Title: Probable ATP-dependent RNA helicase DDX47 (Ddx47), Mus musculus

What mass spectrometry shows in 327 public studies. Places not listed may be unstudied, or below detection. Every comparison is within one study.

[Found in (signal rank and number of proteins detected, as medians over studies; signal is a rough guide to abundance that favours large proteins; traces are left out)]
- blood myeloid cells; no. 120 of 6000 (1 study)
- N9 microglia; no. 710 of 6300 (1 study)
- activated B cells; no. 860 of 7800 (2 studies, 720 to 1000)
- activated CD4+ T cells; no. 670 of 4600 (2 studies, 470 to 880)
- lung adenocarcinoma cells; no. 740 of 5500 (1 study)
- E0771 cells; no. 840 of 6000 (1 study)
- KP-1 cells; no. 750 of 3600 (1 study)
- J774A.1 cells; no. 960 of 5900 (1 study)
- primary myoblasts; no. 920 of 5000 (2 studies, 640 to 1200)
- MIN6 cells; no. 1200 of 8300 (1 study)
- BMA3.1A7 cells; no. 980 of 5500 (1 study)
- KPK cells; no. 800 of 3700 (1 study)
- naive CD8+ T cells; no. 920 of 4700 (2 studies, 620 to 1200)
- CD8+ T cells; no. 1100 of 6500 (14 studies, middle half 820 to 1600)
- ML-1 cells; no. 1200 of 7000 (1 study)
- Th17 cells; no. 940 of 4600 (2 studies, 900 to 980)
- spleen B cells; no. 1100 of 5900 (2 studies, 1000 to 1100)
- hepatoma cells; no. 1300 of 8600 (1 study)
- LLC cells; no. 1100 of 5500 (1 study)
- B16-F10 cells; no. 1300 of 7400 (1 study)
- CGR8 cells; no. 1200 of 6000 (1 study)
- marginal zone B cells; no. 1100 of 4900 (1 study)
- splenic marginal zone B cells; no. 1100 of 4900 (1 study)
- C2C12 cells; no. 1300 of 7200 (1 study)
- B cells; no. 1200 of 6000 (3 studies, 1100 to 1600)
- spinal cord macrophages; no. 1500 of 8400 (1 study)
- NSC-34 cells; no. 1300 of 6300 (1 study)
- cytotoxic T cells; no. 1300 of 6600 (5 studies, 1000 to 1400)
- embryonic stem cells; no. 1200 of 5000 (25 studies, middle half 1100 to 1300)
- immortalized macrophages; no. 1100 of 4900 (1 study)
- T cells; no. 1200 of 5100 (4 studies, 990 to 1900)
- Pfa1 embryonic fibroblasts; no. 720 of 1900 (1 study)
- Pfa1 cells; no. 1100 of 4100 (1 study)
- LM3 cells; no. 1300 of 5800 (1 study)
- BV-2 cells; no. 1300 of 6100 (4 studies, 720 to 2300)
- Th2 cells; no. 1500 of 7200 (2 studies, 510 to 2400)
- Neuro-2a cells; no. 1300 of 5200 (4 studies, 820 to 1500)
- Ba/F3 cells; no. 1200 of 4900 (3 studies, 1000 to 1700)
- IMG microglial cells; no. 1600 of 7700 (2 studies, 1100 to 2000)
- blood progenitor cells; no. 1700 of 8300 (1 study)
- bone marrow pro/pre-B cells; no. 1200 of 4200 (1 study)
- T-cell blasts; no. 1200 of 4100 (1 study)
- MEF cells; no. 1300 of 5100 (1 study)
- preCFU-E bone marrow progenitors; no. 1300 of 4400 (1 study)
- testis; no. 1800 of 8900 (2 studies, 920 to 2700)
- pluripotent stem cells; no. 1600 of 7000 (1 study)
- gastruloids; no. 1400 of 5000 (1 study)
- naive CD4+ T cells; no. 1200 of 3500 (4 studies, 470 to 1500)
- MH22a cells; no. 1600 of 6300 (1 study)
- embryo; no. 1500 of 5700 (1 study)
- hematopoietic progenitor cells; no. 1600 of 6600 (1 study)
- GT1-7 cells; no. 1300 of 4200 (1 study)
- embryo head; no. 1800 of 7400 (1 study)
- preMegE bone marrow progenitors; no. 1400 of 4200 (1 study)
- retinal progenitor cells; no. 1400 of 4700 (1 study)
- head; no. 1600 of 5800 (1 study)
- Y1 cells; no. 1200 of 3400 (1 study)
- lymph node T cells; no. 1800 of 7000 (1 study)
- anterior presomitic mesoderm; no. 1900 of 7500 (1 study)
- somites; no. 1900 of 7500 (1 study)
- CD4+ T cells; no. 1800 of 6600 (8 studies, middle half 1500 to 1900)
- immortalized bone marrow-derived macrophages; no. 1500 of 4800 (4 studies, 150 to 2400)
- muscle satellite cells; no. 1100 of 2700 (1 study)
- RAW264.7 cells; no. 1600 of 5300 (3 studies, 1400 to 1700)
- neuroblastoma tumor; no. 2000 of 8200 (2 studies, 1600 to 2400)
- blastocyst; no. 1500 of 4400 (3 studies, 940 to 1800)
- pancreatic cancer organoids; no. 1600 of 5100 (1 study)
- fibroblasts; no. 1800 of 6400 (2 studies, 1300 to 2300)
- spermatogonia; no. 1800 of 5900 (2 studies, 1500 to 2000)
- Hepa 1-6 cells; no. 1800 of 6100 (2 studies, 1400 to 2200)
- neural stem cells; no. 1800 of 6000 (2 studies, 1500 to 2100)
- natural killer cells; no. 1600 of 4600 (2 studies)
- embryonic fibroblasts; no. 1800 of 5900 (22 studies, middle half 1300 to 2100)
- intestinal organoids; no. 1700 of 5300 (2 studies, 1700 to 1800)
- spermatocytes; no. 2000 of 7000 (1 study)
- muscle stem cells; no. 1900 of 5900 (2 studies, 1200 to 2500)
- paw skin; no. 2000 of 6900 (2 studies, 470 to 3600)
- pancreatic epithelial cells; no. 1800 of 5400 (1 study)
- thymus; no. 2200 of 7800 (3 studies, 1300 to 2400)
- pancreatic cancer cells; no. 2100 of 7100 (1 study)
- cancer-associated fibroblasts; no. 1900 of 5500 (1 study)
- activated T cells; no. 1200 of 2300 (1 study)
- posterior presomitic mesoderm; no. 2200 of 7400 (1 study)
- CLU177 cells; no. 1700 of 4100 (1 study)
- spleen; no. 2300 of 7500 (9 studies, middle half 2000 to 2500)
- pre-B cells; no. 1500 of 3100 (1 study)
- lung tumor-derived cells; no. 1200 of 1800 (1 study)
- Hoxb8 progenitor cells; no. 1900 of 4800 (1 study)
- glomeruli; no. 2700 of 9700 (1 study)
- splenic CD4+ T cells; no. 1100 of 1700 (1 study)
- mammary tumor cells; no. 1400 of 2700 (1 study)
- activated splenocytes; no. 2000 of 5000 (1 study)
- lineage-negative bone marrow cells; no. 1800 of 4000 (1 study)
- microglia; no. 2300 of 6300 (7 studies, 760 to 3300)
- back skin; no. 1700 of 3600 (1 study)
- spinal cord neural stem cells; no. 2100 of 5400 (1 study)
- mIMCD-3 cells; no. 2100 of 5100 (2 studies, 1700 to 2600)
- MutuDC cells; no. 2400 of 6400 (1 study)
- CT26 cells; no. 1400 of 2100 (1 study)
- NIH-3T3 cells; no. 2200 of 4900 (5 studies, 1800 to 2400)
- fetal liver HSPCs; no. 1900 of 3800 (1 study)
- bone marrow monocytes; no. 2100 of 4100 (1 study)
- AML12 cells; no. 2100 of 4100 (3 studies, 2000 to 2700)
- 3T3-L1 adipocytes; no. 1800 of 3000 (1 study)
- B16 cells; no. 2500 of 5600 (1 study)
- AML cells; no. 2500 of 5600 (1 study)
- spinal cord stem cell cultures; no. 2900 of 7700 (1 study)
- small cell lung cancer cells; no. 2600 of 5700 (1 study)
- γδT17 cells; no. 2700 of 6100 (1 study)
- colon epithelium (Mus musculus with Citrobacter rodentium); no. 2800 of 6300 (1 study)
- cortical astrocytes; no. 2800 of 6500 (1 study)
- bone marrow; no. 3100 of 7600 (2 studies, 2400 to 3800)
- inhibitory forebrain neurons; no. 2200 of 3800 (1 study)
- bone marrow inflammatory monocytes; no. 3000 of 6700 (1 study)
- primary neurons; no. 3500 of 9200 (1 study)
- hepatocytes; no. 3100 of 7100 (2 studies, 2700 to 3600)
- bEnd.3 cells; no. 2800 of 5300 (2 studies, 2700 to 2800)
- ovary; no. 3200 of 6900 (2 studies, 1900 to 4500)
- iKras PDAC cells; no. 2700 of 5100 (1 study)
- lung tumor; no. 2700 of 5000 (2 studies, 2700 to 2800)
- forebrain excitatory neurons; no. 2700 of 4700 (1 study)
- liver sinusoidal endothelial cells; no. 3100 of 6500 (1 study)
- peritoneal exudate cells; no. 2700 of 4700 (1 study)
- small intestine epithelium; no. 2600 of 4200 (2 studies, 2200 to 3000)
- colon (Mus musculus with Citrobacter rodentium); no. 2800 of 4700 (1 study)
- preosteoclasts; no. 3000 of 5600 (1 study)
- tenocytes; no. 3200 of 6200 (1 study)
- lung fibroblasts; no. 3400 of 7100 (1 study)
- astrocytes; no. 3400 of 6800 (2 studies, 3100 to 3700)
- neocortex; no. 3000 of 5100 (1 study)
- alveolar macrophages; no. 2600 of 4000 (1 study)
- kidney medullary cells; no. 2700 of 4200 (1 study)
- peritoneal macrophages; no. 3500 of 6800 (1 study)
- skin fibroblasts; no. 3100 of 5400 (1 study)
- bone marrow-derived macrophages; no. 3400 of 6300 (5 studies, 2600 to 3600)
- cultured microglia; no. 3600 of 7000 (1 study)
- pancreas; no. 3700 of 7400 (2 studies, 3300 to 4200)
- lung; no. 3900 of 7900 (7 studies, 3000 to 4700)
- cardiomyocytes; no. 3200 of 5500 (3 studies, 120 to 4100)
- splenic red pulp macrophages; no. 3500 of 6400 (1 study)
- pancreatic islets; no. 4100 of 8400 (3 studies, 3800 to 4500)
- peritoneal mast cells; no. 3100 of 4700 (1 study)
- macrophages; no. 3300 of 5500 (2 studies, 3000 to 3600)
- intestinal epithelial cells; no. 3900 of 7300 (1 study)
- glomerulus; no. 3600 of 6300 (3 studies, 3200 to 4300)
- colon epithelial cells; no. 3800 of 6800 (3 studies, 1800 to 4200)
- mini-oocytes; no. 3600 of 6000 (1 study)
- liver; no. 3800 of 6800 (23 studies, middle half 3400 to 4500)
- cortical neurons (Mus musculus with West Nile virus); no. 3300 of 4800 (1 study)
- colon; no. 4500 of 8800 (3 studies, 3200 to 4500)
- jejunum; no. 3500 of 5400 (3 studies, 1700 to 3700)
- brain endothelial cells; no. 3900 of 6400 (2 studies, 3200 to 4500)
- heart; no. 3900 of 6000 (2 studies, 2900 to 4900)
- kidney glomerulus; no. 4700 of 8800 (1 study)
- mast cells; no. 4200 of 6600 (1 study)
- ileum; no. 4100 of 6100 (1 study)
- forebrain; no. 4500 of 7600 (1 study)
- cerebral cortex; no. 4500 of 7500 (2 studies, 3200 to 5900)
- cortical neurons; no. 4100 of 6000 (3 studies, 3400 to 5300)
- small intestine; no. 4100 of 6000 (2 studies, 3500 to 4800)
- proximal colon; no. 4100 of 5900 (1 study)
- retina; no. 4500 of 6900 (2 studies, 4000 to 4900)
- intestine; no. 4800 of 8000 (1 study)
- brain; no. 5600 of 11000 (1 study)
- forearm bone; no. 4400 of 6400 (1 study)
- thoracic aorta; no. 4900 of 7900 (1 study)
- kidney; no. 4800 of 7400 (5 studies, 1800 to 5000)
- stomach; no. 4900 of 7700 (3 studies, 4200 to 5100)
- hippocampus; no. 5200 of 8400 (1 study)
- adipose tissue; no. 4600 of 6500 (1 study)
- podocytes; no. 4900 of 7400 (1 study)
- gonadal white adipocytes; no. 4900 of 7600 (1 study)
- striatum; no. 5900 of 8800 (1 study)
- thalamus; no. 6000 of 8800 (1 study)

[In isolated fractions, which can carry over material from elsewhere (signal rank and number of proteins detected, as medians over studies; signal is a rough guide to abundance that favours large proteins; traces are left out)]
- pluripotent stem cells, chromatin; no. 320 of 5600 (1 study)
- embryonic stem cells, acid-extracted histones; no. 190 of 1200 (1 study)
- C2C12 cells, nucleus; no. 460 of 5800 (1 study)
- embryonic stem cells, chromatin; no. 440 of 3400 (6 studies, 130 to 830)
- embryonic stem cells, nuclear extract; no. 470 of 3200 (2 studies, 370 to 570)
- embryonic stem cells, mitotic chromosomes; no. 470 of 3100 (1 study)
- embryonic stem cells, nucleus; no. 620 of 5400 (2 studies, 480 to 770)
- induced regulatory T cells, cell surface; no. 420 of 2400 (1 study)
- liver, pericentric heterochromatin; no. 460 of 2100 (1 study)
- mesothelial cells, membranes; no. 780 of 6000 (1 study)
- early differentiated embryonic stem cells, chromatin; no. 700 of 4200 (1 study)
- epiblast stem cells, chromatin; no. 690 of 4000 (1 study)
- leptotene/zygotene spermatocytes, chromatin; no. 480 of 1700 (1 study)
- C2C12 cells, cytoplasm; no. 1600 of 6900 (1 study)
- small intestinal epithelial cells, membranes; no. 1700 of 6400 (1 study)
- brain microvessels, microvascular fragments; no. 2400 of 9100 (1 study)

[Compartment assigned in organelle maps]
- nucleus; RAW264.7 cells
- nucleus, non-chromatin; E14TG2a cells

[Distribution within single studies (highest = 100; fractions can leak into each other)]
- blastocyst 100, 8-cell embryo 41, morula 31, 4-cell embryo 14, down to late 1-cell embryo 4
- microglia 100, BV-2 cells 94, cultured microglia 32
- paw skin 100, dorsal root ganglion 84, dorsal spinal cord 3, sciatic nerve 2
- fractions of neural stem cells: nucleus 100, cytosol 40, whole 32

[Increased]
- mouse oocytes and preimplantation embryos; 8-cell embryo vs 4-cell embryo: 2.7× (n=3)
- blastocysts from C57BL/6J female x PWK/PhJ male mice, cultured in vitro from 8-cell embryos vs full-grown oocytes of C57BL/6J female mice; blastocyst vs full-grown oocyte: quantified only in Blastocyst (n=2)
- C2C12 mouse myotubes; sorafenib vs DMSO: 2× (n=3)
- cultured mouse cells with mutant ZNG1 vs cultured mouse cells with wild-type ZNG1; ZNG1 mutant vs wild type, both with Beng50: 1.8× (n=4)
- mouse embryonic fibroblasts and early iPSC colonies during reprogramming with Yamanaka factors; day 3 vs day 0 of reprogramming, CYLD-deficient: 1.5× (n=3)
- intestinal epithelial cells isolated from the colon of mice; wild-type Citrobacter rodentium infection vs uninfected: 1.6× (n=2)
- liver of mice; liver-specific Lonp1 knockout vs wild type: 1.8× (n=3)
- mouse embryonic fibroblast (MEF) cells; osmotic stress (sucrose 450 mosm/L, 24 h) vs control medium, both mock transfected: 2.3× (n=5)
- mouse embryonic fibroblast (MEF) cells; osmotic stress (sucrose 450 mosm/L, 24 h) vs control medium, both Bpgm knockdown: 2× (n=5)
- cultured NG2-positive pericytes from mouse skin; siRNA knockdown vs negative control siRNA: 1.5× (n=3)
- primary hepatocytes isolated from liver of adult male C57BL/6NTac mice and 2D-cultured vs liver of adult male C57BL/6NTac mice; 24 h 2D culture of primary hepatocytes vs whole liver: quantified only in Cultured 24 h (n=8)
- sorted male germ cells from mouse testis; round spermatids vs late diplotene spermatocytes: 2.3× (n=3)

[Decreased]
- cytoplasmic fraction of bone marrow cells from INR leukemic mice co-cultured with bone marrow endothelial cells; Compound 27 Elovl1 inhibitor (5 days) vs vehicle: 1.8× (n=3)
- EpCAM+ colonic epithelial cells sorted from distal colon of C57BL/6 mice; C. rodentium-attached vs non-attached cells, wild-type infection at 6 dpi: 2× (n=3)
- EpCAM+ colonic epithelial cells sorted from distal colon of C57BL/6 mice; C. rodentium-attached vs non-attached cells, CRM12 infection at 6 dpi: 1.7× (n=3)
- chromatin purified by SPACE from 46C mouse embryonic stem cells; 2i + LIF medium vs serum + LIF medium: 1.5× (n=2)
- neutrophils differentiated from mouse Hoxb8 cells for 4 days vs mouse Hoxb8 cell-derived progenitors, before differentiation; day 4 neutrophils vs day 0 progenitors, control cells: 3.6× (n=3)
- mini-gut organoids grown from mouse Lgr5+ intestinal stem cells in Matrigel; differentiated enterocyte-like state (Wnt inhibition with IWP-2) vs crypt-like state (Wnt stimulation with CHIR99021): 3.4× (n=3)
- mini-gut organoids grown in Matrigel from mouse Lgr5+ intestinal stem cells; differentiated (Wnt inhibition, IWP-2) vs crypt-like (Wnt stimulation, CHIR99021): 3.2× (n=3)
- mouse macrophages in culture; Neisseria OMVs (50 µg/mL, 24 h) vs PBS: 1.8× (n=3)
- macrophages differentiated in culture from mouse Hoxb8 progenitors with M-CSF; LPS (100 ng/ml, 24 h) vs untrained: 1.6× (n=4)
- macrophages differentiated in culture from mouse Hoxb8 progenitors with M-CSF; poly(I:C) (10 µg/ml, 24 h) vs untrained: 1.8× (n=4)
- cultured primary mouse mast cells; IL-4 vs untreated: 1.7× (n=4)
- cultured primary mouse mast cells; IgE and IL-4 vs untreated: 1.5× (n=4)
- mouse MH22a hepatoma cells; tirapazamine-resistant subline (kept in 5 µM tirapazamine) vs parental line: 1.5× (n=3)
- mouse NIH-3T3 fibroblasts; valinomycin with oleic acid vs valinomycin alone: quantified only in Valinomycin (n=3)
- primary myoblasts isolated from mouse gastrocnemius muscle and expanded in culture; ERK inhibitor (24 h) vs DMSO: 2.1× (n=3)
- sorted male germ cells from mouse testis; early pachytene vs zygotene spermatocytes: 1.6× (n=3)
- sorted male germ cells from mouse testis; early diplotene vs late pachytene spermatocytes: 4.1× (n=3)
- flow-sorted splenic CD4+ T cells from Plasmodium chabaudi-infected mice at day 6 of infection; activated (CD11a-positive) vs control (CD11a-negative) CD4+ T cells, in wild-type mice: 1.8× (n=3)
- flow-sorted splenic CD4+ T cells from Plasmodium chabaudi-infected mice at day 6 of infection; activated (CD11a-positive) vs control (CD11a-negative) CD4+ T cells, in P2rx7 knockout mice: 1.5× (n=3)

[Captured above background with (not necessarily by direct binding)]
- nuclear extracts of mouse embryonic stem cells incubated with beads; Klf2 pull-down vs control pull-down: 4.2× (n=2, technical repeats)
- streptavidin pull-downs of nuclear lysates from mouse embryonic stem cells expressing BASU-tagged constructs; TAF3 reader-BASU pull-down vs nuclear BASU alone: 2× (n=4)
- mitotic lysate pellet of metaphase-arrested mouse E14Tg2a embryonic stem cells; flow-sorted mitotic chromosomes vs mitotic lysate pellet: 4.6× (n=3)

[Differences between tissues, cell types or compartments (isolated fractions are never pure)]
- Mus musculus; dorsal spinal cord vs dorsal root ganglia: 30× lower (n=6)
- fractions of E14 mouse embryonic stem cells; nuclear extract vs cytosolic fraction: 4.8× higher (n=2)
- FACS-sorted cells from mouse embryonic stem cell-derived gastruloids; BFP-positive vs reporter-negative cells: 1.6× higher (n=3)
- Mus musculus; kidney vs brain: 1.3× higher (n=2)
- Mus musculus nuclear extract; kidney vs liver, ZT7: 2.3× lower (n=3)
- Mus musculus; liver vs brain: 1.5× higher (n=2)
- Mus musculus nuclear extract; lung vs liver, ZT7: 2.1× lower (n=3)
- mouse neural stem cells; nucleus vs whole cell input: 3× higher (n=4)
- mouse neural stem cells; nucleus vs cytosol: 2.5× higher (n=4)
- Mus musculus; epithelial cell-enriched fraction vs whole jejunum tissue: 1.6× lower (n=9)
- Mus musculus T-cell blasts; TIS vs parental cell lysate: 9.6× lower (n=3)
- Mus musculus T-cell blasts; TIS vs parental cell lysate: 33× lower (n=3)
- Mus musculus T-cell blasts; exosomes vs parental cell lysate: 2.2× lower (n=3)